== mfn2, Mitofusin-2 in Danio rerio ==

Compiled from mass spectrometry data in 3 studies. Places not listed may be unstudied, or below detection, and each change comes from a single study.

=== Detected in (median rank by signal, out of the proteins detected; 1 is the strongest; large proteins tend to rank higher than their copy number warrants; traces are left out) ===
* atrium | no. 2000 of 5300 (1 study)
* ventricle | no. 2000 of 5000 (1 study)
* sperm | no. 2100 of 4700 (1 study)

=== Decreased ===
* zebrafish PAC2 embryonic cell line cultured cells | day 28 (late stationary phase) vs day 4 (early exponential phase) | 1.6x (n=3)
* zebrafish PAC2 embryonic cell line cultured cells | day 18 (early stationary phase) vs day 7 (mid-exponential phase) | 1.9x (n=3)